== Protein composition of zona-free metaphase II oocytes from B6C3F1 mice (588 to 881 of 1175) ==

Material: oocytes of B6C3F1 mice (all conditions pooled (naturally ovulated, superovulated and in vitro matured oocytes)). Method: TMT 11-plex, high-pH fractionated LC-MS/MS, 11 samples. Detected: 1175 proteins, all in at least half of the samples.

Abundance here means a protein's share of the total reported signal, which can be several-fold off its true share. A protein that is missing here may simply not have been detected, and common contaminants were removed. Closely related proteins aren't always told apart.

588. High mobility group protein B1 (Hmgb1/Hmgb2) | 0.038%
589. Large ribosomal subunit protein uL3 (Rpl3) | 0.038%
590. Tudor and KH domain-containing protein (Tdrkh) | 0.038%
591. BolA-like protein 2 (Bola2) | 0.038%
592. NADH dehydrogenase [ubiquinone] 1 alpha subcomplex subunit 2 (Ndufa2) | 0.038%
593. Lysosome-associated membrane glycoprotein 1 (Lamp1) | 0.038%
594. Vinculin (Vcl) | 0.038%
595. Cytoplasmic aconitate hydratase (Aco1) | 0.038%
596. Isocitrate dehydrogenase [NAD] subunit gamma 1, mitochondrial (Idh3g) | 0.038%
597. Biorientation of chromosomes in cell division protein 1-like 1 (Bod1l) | 0.037%
598. Inorganic pyrophosphatase (Ppa1) | 0.037%
599. ATP-citrate synthase (Acly) | 0.037%
600. Proteasome inhibitor PI31 subunit (Psmf1) | 0.037%
601. Cytochrome b5 (Cyb5a) | 0.037%
602. Small ribosomal subunit protein eS17 (Rps17) | 0.037%
603. CDP-diacylglycerol--glycerol-3-phosphate 3-phosphatidyltransferase, mitochondrial (Pgs1) | 0.037%
604. Ras-related protein Rab-14 (Rab14) | 0.037%
605. Proteasome subunit alpha type-3 (Psma3) | 0.037%
606. Protein Mdm4 (Mdm4) | 0.037%
607. Serine/threonine-protein kinase WNK1 (Wnk1) | 0.037%
608. Glycine--tRNA ligase (Gars1) | 0.037%
609. Large ribosomal subunit protein uL22 (Rpl17) | 0.037%
610. Prothymosin alpha (Ptma) | 0.036%
611. 2-oxoglutarate dehydrogenase-like, mitochondrial (Ogdhl) | 0.036%
612. Proteasome subunit alpha type-1 (Psma1) | 0.036%
613. Staphylococcal nuclease domain-containing protein 1 (Snd1) | 0.036%
614. Gamma-soluble NSF attachment protein (Napg) | 0.036%
615. Peptide-N(4)-(N-acetyl-beta-glucosaminyl)asparagine amidase (Ngly1) | 0.036%
616. Actin-related protein 3 (Actr3) | 0.036%
617. Vigilin (Hdlbp) | 0.036%
618. Fructose-1,6-bisphosphatase 1 (Fbp1) | 0.036%
619. V-type proton ATPase subunit H (Atp6v1h) | 0.036%
620. Cytospin-A (Specc1l) | 0.036%
621. Rho GTPase-activating protein 12 (Arhgap12) | 0.036%
622. Protein S100-A6 (S100a6) | 0.036%
623. Microtubule-actin cross-linking factor 1, isoforms 1/2/3/4 (Macf1) | 0.036%
624. Spermidine synthase (Srm) | 0.036%
625. E3 ubiquitin-protein ligase CHIP (Stub1) | 0.036%
626. Adenosine kinase (Adk) | 0.035%
627. Charged multivesicular body protein 4b (Chmp4b) | 0.035%
628. F-actin-capping protein subunit beta (Capzb) | 0.035%
629. Endoplasmic reticulum resident protein 29 (Erp29) | 0.035%
630. Isoamyl acetate-hydrolyzing esterase 1 homolog (Iah1) | 0.035%
631. Golgin subfamily A member 5 (Golga5) | 0.035%
632. E3 ubiquitin-protein ligase RBX1 (Rbx1) | 0.035%
633. Aconitate hydratase, mitochondrial (Aco2) | 0.035%
634. Tropomyosin alpha-4 chain (Tpm4) | 0.035%
635. Neurolysin, mitochondrial (Nln) | 0.035%
636. Transcription factor p65 (Rela) | 0.035%
637. Beclin-1 (Becn1) | 0.035%
638. Epidermal growth factor receptor kinase substrate 8 (Eps8) | 0.034%
639. Vimentin (Vim) | 0.034%
640. Protein canopy homolog 4 (Cnpy4) | 0.034%
641. Target of rapamycin complex 2 subunit MAPKAP1 (Mapkap1) | 0.034%
642. Acyl-coenzyme A thioesterase 13 (Acot13) | 0.034%
643. Pyrroline-5-carboxylate reductase 3 (Pycr3) | 0.034%
644. Sterol carrier protein 2 (Scp2) | 0.034%
645. Eukaryotic elongation factor 2 kinase (Eef2k) | 0.034%
646. Adenylosuccinate lyase (Adsl) | 0.034%
647. Sepiapterin reductase (Spr) | 0.034%
648. Presequence protease, mitochondrial (Pitrm1) | 0.033%
649. Insulin-like growth factor 2 mRNA-binding protein 3 (Igf2bp3) | 0.033%
650. AP-1 complex subunit beta-1 (Ap1b1) | 0.033%
651. Aldose reductase-related protein 2 (Akr1b8/Akr1b7) | 0.033%
652. COP9 signalosome complex subunit 7a (Cops7a) | 0.033%
653. Tumor protein D52 (Tpd52) | 0.033%
654. E3 ubiquitin-protein ligase HECTD1 (Hectd1) | 0.033%
655. Dynein light chain 2, cytoplasmic (Dynll2) | 0.033%
656. DnaJ homolog subfamily A member 1 (Dnaja1) | 0.033%
657. Synaptosomal-associated protein 29 (Snap29) | 0.033%
658. Casein kinase I isoform epsilon (Csnk1e) | 0.033%
659. Arginase-2, mitochondrial (Arg2) | 0.033%
660. Cytochrome c oxidase subunit 5A, mitochondrial (Cox5a) | 0.033%
661. Probable ATP-dependent RNA helicase DDX6 (Ddx6) | 0.033%
662. cAMP-dependent protein kinase type II-alpha regulatory subunit (Prkar2a) | 0.033%
663. Prolyl 3-hydroxylase 1 (P3h1) | 0.033%
664. Serine/threonine-protein phosphatase PGAM5, mitochondrial (Pgam5) | 0.033%
665. Calponin-3 (Cnn3) | 0.032%
666. Dynactin subunit 2 (Dctn2) | 0.032%
667. Large ribosomal subunit protein uL23 (Rpl23a) | 0.032%
668. Pyridoxine-5'-phosphate oxidase (Pnpo) | 0.032%
669. WD repeat-containing protein 5 (Wdr5) | 0.032%
670. Protein AF-10 (Mllt10) | 0.032%
671. Small ribosomal subunit protein eS8 (Rps8) | 0.032%
672. Dynamin-2 (Dnm2/Dnm1/Dnm3) | 0.032%
673. Activated RNA polymerase II transcriptional coactivator p15 (Sub1) | 0.032%
674. Cysteine--tRNA ligase, cytoplasmic (Cars1) | 0.032%
675. PDZ and LIM domain protein 1 (Pdlim1) | 0.032%
676. Mitochondrial import inner membrane translocase subunit Tim10 (Timm10) | 0.031%
677. ATP synthase peripheral stalk subunit OSCP, mitochondrial (Atp5po) | 0.031%
678. 14 kDa phosphohistidine phosphatase (Phpt1) | 0.031%
679. Eukaryotic initiation factor 4A-I (Eif4a1/Eif4a2) | 0.031%
680. Serine/threonine-protein phosphatase 2A catalytic subunit beta isoform (Ppp2cb/Ppp2ca) | 0.031%
681. Pyruvate dehydrogenase protein X component, mitochondrial (Pdhx) | 0.031%
682. Coiled-coil domain-containing protein 124 (Ccdc124) | 0.031%
683. G kinase-anchoring protein 1 (Gkap1) | 0.031%
684. Acyl-CoA-binding domain-containing protein 7 (Acbd7) | 0.031%
685. C-terminal-binding protein 2 (Ctbp2) | 0.031%
686. Y-box-binding protein 3 (Ybx3) | 0.03%
687. 26S proteasome non-ATPase regulatory subunit 11 (Psmd11) | 0.03%
688. Heterogeneous nuclear ribonucleoprotein F (Hnrnpf) | 0.03%
689. NADH dehydrogenase [ubiquinone] 1 alpha subcomplex subunit 7 (Ndufa7) | 0.03%
690. COP9 signalosome complex subunit 8 (Cops8) | 0.03%
691. Small ribosomal subunit protein uS7 (Rps5) | 0.03%
692. Adenosylhomocysteinase (Ahcy) | 0.03%
693. Protein ZNRD2 (Znrd2) | 0.03%
694. Proteasome subunit beta type-1 (Psmb1) | 0.03%
695. ER membrane protein complex subunit 8 (Emc8) | 0.03%
696. DnaJ homolog subfamily B member 1 (Dnajb1) | 0.03%
697. Carbonyl reductase [NADPH] 1 (Cbr1) | 0.03%
698. ATP-dependent RNA helicase DDX4 (Ddx4) | 0.03%
699. Ubiquitin carboxyl-terminal hydrolase 15 (Usp15) | 0.03%
700. Reactive oxygen species modulator 1 (Romo1) | 0.03%
701. Tubulin-specific chaperone C (Tbcc) | 0.03%
702. Proteasome subunit alpha type-4 (Psma4) | 0.03%
703. Choline-phosphate cytidylyltransferase A (Pcyt1a) | 0.029%
704. Replication protein A 14 kDa subunit (Rpa3) | 0.029%
705. HAUS augmin-like complex, subunit 6 (Haus6) | 0.029%
706. Large ribosomal subunit protein eL18 (Rpl18) | 0.029%
707. Leucine-rich repeat-containing protein 59 (Lrrc59) | 0.029%
708. Ras GTPase-activating protein-binding protein 2 (G3bp2) | 0.029%
709. AN1-type zinc finger protein 5 (Zfand5) | 0.029%
710. Glomulin (Glmn) | 0.029%
711. U6 snRNA-associated Sm-like protein LSm6 (Lsm6) | 0.029%
712. Rho guanine nucleotide exchange factor 16 (Arhgef16) | 0.029%
713. Ubiquitin domain-containing protein UBFD1 (Ubfd1) | 0.029%
714. Splicing factor 1 (Sf1) | 0.028%
715. GTPase HRas (Hras) | 0.028%
716. Serine/threonine-protein kinase MRCK beta (Cdc42bpb) | 0.028%
717. Epidermal growth factor receptor substrate 15-like 1 (Eps15l1) | 0.028%
718. Acyl-CoA dehydrogenase family member 10 (Acad10) | 0.028%
719. Serine/threonine-protein phosphatase 4 regulatory subunit 1 (Ppp4r1) | 0.028%
720. U6 snRNA-associated Sm-like protein LSm4 (Lsm4) | 0.028%
721. Isovaleryl-CoA dehydrogenase, mitochondrial (Ivd) | 0.028%
722. Succinate dehydrogenase [ubiquinone] flavoprotein subunit, mitochondrial (Sdha) | 0.028%
723. GrpE protein homolog 1, mitochondrial (Grpel1) | 0.028%
724. Coatomer subunit epsilon (Cope) | 0.028%
725. Peptidyl-prolyl cis-trans isomerase H (Ppih) | 0.028%
726. Uridine phosphorylase 1 (Upp1) | 0.028%
727. Peptidyl-prolyl cis-trans isomerase FKBP2 (Fkbp2) | 0.028%
728. Small ribosomal subunit protein uS3 (Rps3) | 0.028%
729. Small ribosomal subunit protein uS8 (Rps15a) | 0.027%
730. Tax1-binding protein 1 homolog (Tax1bp1) | 0.027%
731. Large ribosomal subunit protein eL8 (Rpl7a) | 0.027%
732. Calumenin (Calu) | 0.027%
733. Thioredoxin (Txn) | 0.027%
734. Prefoldin subunit 5 (Pfdn5) | 0.027%
735. Glutamate--cysteine ligase regulatory subunit (Gclm) | 0.027%
736. Probable D-lactate dehydrogenase, mitochondrial (Ldhd) | 0.027%
737. Dynactin subunit 6 (Dctn6) | 0.027%
738. Small ribosomal subunit protein uS15 (Rps13) | 0.027%
739. Lamin-B1 (Lmnb1) | 0.027%
740. Casein kinase II subunit beta (Csnk2b) | 0.027%
741. Small ribosomal subunit protein RACK1 (Rack1) | 0.027%
742. Band 4.1-like protein 2 (Epb41l2) | 0.027%
743. DNA mismatch repair protein Msh6 (Msh6) | 0.026%
744. Non-selective voltage-gated ion channel VDAC3 (Vdac3) | 0.026%
745. Small ribosomal subunit protein uS9 (Rps16) | 0.026%
746. Eukaryotic peptide chain release factor GTP-binding subunit ERF3A (Gspt1/Gspt2) | 0.026%
747. Cellular retinoic acid-binding protein 2 (Crabp2) | 0.026%
748. Ubiquitin-conjugating enzyme E2 N (Ube2n) | 0.026%
749. DnaJ homolog subfamily B member 4 (Dnajb4) | 0.026%
750. Nuclear pore complex protein Nup93 (Nup93) | 0.026%
751. Mitochondrial import inner membrane translocase subunit Tim9 (Timm9) | 0.026%
752. Deoxyuridine 5'-triphosphate nucleotidohydrolase (Dut) | 0.026%
753. Polypyrimidine tract-binding protein 2 (Ptbp2) | 0.025%
754. Glutathione S-transferase P 1 (Gstp1/Gstp2) | 0.025%
755. Bcl-2-like protein 10 (Bcl2l10) | 0.025%
756. Calcyclin-binding protein (Cacybp) | 0.025%
757. Tubulin alpha-3 chain (Tuba3a/Tuba8) | 0.025%
758. Peroxisomal N(1)-acetyl-spermine/spermidine oxidase (Paox) | 0.025%
759. Ubiquitin-conjugating enzyme E2 variant 2 (Ube2v2) | 0.025%
760. Mitochondrial fission factor (Mff) | 0.025%
761. DAZ-associated protein 1 (Dazap1) | 0.025%
762. Pterin-4-alpha-carbinolamine dehydratase 2 (Pcbd2) | 0.025%
763. Large ribosomal subunit protein uL1 (Rpl10a) | 0.025%
764. Osteoclast-stimulating factor 1 (Ostf1) | 0.025%
765. Glutathione S-transferase A4 (Gsta4/Gsta3/Gsta1) | 0.025%
766. Annexin A4 (Anxa4) | 0.025%
767. EH domain-binding protein 1 (Ehbp1/Poll/Setd3) | 0.025%
768. cAMP-dependent protein kinase type I-alpha regulatory subunit (Prkar1a) | 0.025%
769. NEDD8 ultimate buster 1 (Nub1) | 0.025%
770. UMP-CMP kinase (Cmpk1) | 0.025%
771. Large ribosomal subunit protein uL6 (Rpl9) | 0.024%
772. FACT complex subunit SPT16 (Supt16h) | 0.024%
773. IST1 homolog (Ist1) | 0.024%
774. G2 and S phase-expressed protein 1 (Gtse1) | 0.024%
775. Ras-related protein Rab-21 (Rab21) | 0.024%
776. Phospholipid hydroperoxide glutathione peroxidase GPX4 (Gpx4) | 0.024%
777. N-alpha-acetyltransferase 50 (Naa50) | 0.024%
778. RNA-binding protein FXR2 (Fxr2) | 0.024%
779. DNA replication licensing factor MCM6 (Mcm6) | 0.024%
780. Cytoskeleton-associated protein 5 (Ckap5) | 0.024%
781. Acyl-coenzyme A thioesterase 8 (Acot8) | 0.024%
782. F-box and WD-40 domain protein 16 (Fbxw16) | 0.024%
783. Nucleosome assembly protein 1-like 1 (Nap1l1) | 0.024%
784. Macrophage migration inhibitory factor (Mif) | 0.023%
785. Histone H1.4 (H1-4) | 0.023%
786. Bone marrow stromal antigen 2 (Bst2) | 0.023%
787. Nuclear mitotic apparatus protein 1 (Numa1) | 0.023%
788. Dual specificity mitogen-activated protein kinase kinase 4 (Map2k4) | 0.023%
789. 26S proteasome non-ATPase regulatory subunit 10 (Psmd10) | 0.023%
790. Prefoldin subunit 4 (Pfdn4) | 0.023%
791. Shootin-1 (Shtn1) | 0.023%
792. Trifunctional enzyme subunit alpha, mitochondrial (Hadha) | 0.023%
793. RING finger protein 141 (Rnf141) | 0.023%
794. Peptidyl-prolyl cis-trans isomerase D (Ppid) | 0.023%
795. Ubiquitin-like protein 4A (Ubl4a) | 0.023%
796. Glucosamine-6-phosphate deaminase 2 (Gnpda2) | 0.023%
797. Relaxin-3 (Rln3) | 0.023%
798. Mediator of RNA polymerase II transcription subunit 22 (Med22) | 0.023%
799. Adenylyl cyclase-associated protein 1 (Cap1) | 0.022%
800. Ubiquitin carboxyl-terminal hydrolase isozyme L3 (Uchl3) | 0.022%
801. Peptidyl-prolyl cis-trans isomerase FKBP8 (Fkbp8) | 0.022%
802. Eukaryotic translation initiation factor 4 gamma 2 (Eif4g2) | 0.022%
803. Putative mitochondrial import inner membrane translocase subunit Tim8 A-B (Timm8a2) | 0.022%
804. Small ribosomal subunit protein uS4 (Rps9) | 0.022%
805. V-type proton ATPase subunit S1 (Atp6ap1) | 0.022%
806. ARF GTPase-activating protein GIT1 (Git1/Git2) | 0.022%
807. Ras-related protein Rab-7a (Rab7a) | 0.022%
808. Oocyte-specific homeobox protein 1 (Obox1) | 0.022%
809. Vesicle transport protein USE1 (Use1) | 0.022%
810. Ubiquitin thioesterase OTUB1 (Otub1) | 0.022%
811. Exportin-7 (Xpo7) | 0.022%
812. ATP synthase peripheral stalk subunit b, mitochondrial (Atp5pb) | 0.022%
813. Cytochrome c oxidase subunit 4 isoform 1, mitochondrial (Cox4i1) | 0.022%
814. Unconventional myosin-XVIIIa (Myo18a) | 0.022%
815. NADH dehydrogenase [ubiquinone] 1 alpha subcomplex subunit 6 (Ndufa6) | 0.022%
816. Ecotropic viral integration site 5 protein (Evi5) | 0.022%
817. RING finger and CHY zinc finger domain-containing protein 1 (Rchy1) | 0.022%
818. Tubulin beta-3 chain (Tubb3) | 0.021%
819. Lamina-associated polypeptide 2, isoforms alpha/zeta (Tmpo) | 0.021%
820. Serine/threonine-protein phosphatase 5 (Ppp5c) | 0.021%
821. Proteasome subunit beta type-3 (Psmb3) | 0.021%
822. Heterogeneous nuclear ribonucleoprotein H (Hnrnph1) | 0.021%
823. SUMO-activating enzyme subunit 1 (Sae1) | 0.021%
824. 3-ketoacyl-CoA thiolase A, peroxisomal (Acaa1a/Acaa1b) | 0.021%
825. Golgin subfamily A member 4 (Golga4) | 0.021%
826. Huntingtin-interacting protein 1-related protein (Hip1r) | 0.021%
827. N-alpha-acetyltransferase 30 (Naa30) | 0.021%
828. Coiled-coil domain-containing protein 12 (Ccdc12) | 0.021%
829. Proteasome subunit alpha type-7 (Psma7/Psma8) | 0.021%
830. Small ubiquitin-related modifier 1 (Sumo1) | 0.021%
831. CDGSH iron-sulfur domain-containing protein 1 (Cisd1) | 0.021%
832. Striatin (Strn) | 0.021%
833. Ubiquitin-like-conjugating enzyme ATG3 (Atg3) | 0.021%
834. B-cell receptor-associated protein 31 (Bcap31) | 0.021%
835. Pyridoxal-dependent decarboxylase domain-containing protein 1 (Pdxdc1) | 0.021%
836. Peptidyl-prolyl cis-trans isomerase NIMA-interacting 1 (Pin1) | 0.021%
837. Phosphatidate phosphatase LPIN2 (Lpin2) | 0.021%
838. Adenosine 5'-monophosphoramidase HINT2 (Hint2) | 0.021%
839. Sperm-associated antigen 5 (Spag5) | 0.021%
840. E3 ubiquitin-protein ligase BRE1A (Rnf20) | 0.021%
841. Splicing factor, proline- and glutamine-rich (Sfpq) | 0.021%
842. N-alpha-acetyltransferase 11 (Naa11/Naa10) | 0.02%
843. E3 ubiquitin-protein ligase RNF25 (Rnf25) | 0.02%
844. CTP synthase 2 (Ctps2) | 0.02%
845. Drebrin-like protein (Dbnl) | 0.02%
846. Stomatin-like protein 2, mitochondrial (Stoml2) | 0.02%
847. Coiled-coil domain-containing protein 69 (Ccdc69) | 0.02%
848. Erlin-1 (Erlin1/Erlin2) | 0.02%
849. Heterogeneous nuclear ribonucleoprotein A3 (Hnrnpa3) | 0.02%
850. Sorting nexin-11 (Snx11) | 0.02%
851. Disks large-associated protein 5 (Dlgap5) | 0.02%
852. FAD-linked sulfhydryl oxidase ALR (Gfer) | 0.019%
853. Vacuolar ATPase assembly protein VMA12 (Vma12) | 0.019%
854. NudC domain-containing protein 3 (Nudcd3) | 0.019%
855. Developmental pluripotency-associated protein 3 (Dppa3) | 0.019%
856. Polyadenylate-binding protein 1 (Pabpc1) | 0.019%
857. ATP synthase peripheral stalk subunit d, mitochondrial (Atp5pd) | 0.019%
858. Protein-L-isoaspartate(D-aspartate) O-methyltransferase (Pcmt1) | 0.019%
859. Proteasome activator complex subunit 3 (Psme3) | 0.019%
860. Golgi apparatus protein 1 (Glg1) | 0.019%
861. Importin subunit alpha-5 (Kpna1) | 0.019%
862. (E3-independent) E2 ubiquitin-conjugating enzyme UBE2O (Ube2o) | 0.019%
863. Mitogen-activated protein kinase kinase kinase kinase 5 (Map4k5) | 0.019%
864. Histone PARylation factor 1 (Hpf1) | 0.019%
865. Nucleolysin TIAR (Tial1/Tia1) | 0.019%
866. Nuclear pore glycoprotein p62 (Nup62) | 0.019%
867. Stromal cell-derived factor 2 (Sdf2) | 0.019%
868. E3 ubiquitin-protein ligase KCMF1 (Kcmf1) | 0.018%
869. Kinetochore protein Nuf2 (Nuf2) | 0.018%
870. Tight junction protein 1 (Tjp1) | 0.018%
871. Rho GTPase-activating protein 17 (Arhgap17) | 0.018%
872. CCR4-NOT transcription complex subunit 1 (Cnot1) | 0.018%
873. NAD(P)H-hydrate epimerase (Naxe) | 0.018%
874. Golgi membrane protein 1 (Golm1) | 0.018%
875. Large ribosomal subunit protein eL22 (Rpl22) | 0.018%
876. Eukaryotic translation initiation factor 4H (Eif4h) | 0.018%
877. Coatomer subunit gamma-2 (Copg2) | 0.018%
878. Charged multivesicular body protein 2a (Chmp2a) | 0.018%
879. Large ribosomal subunit protein eL14 (Rpl14) | 0.018%
880. Fibronectin type III and SPRY domain-containing protein 1 (Fsd1) | 0.018%
881. Centrosomal protein CEP57L1 (Cep57l1) | 0.018%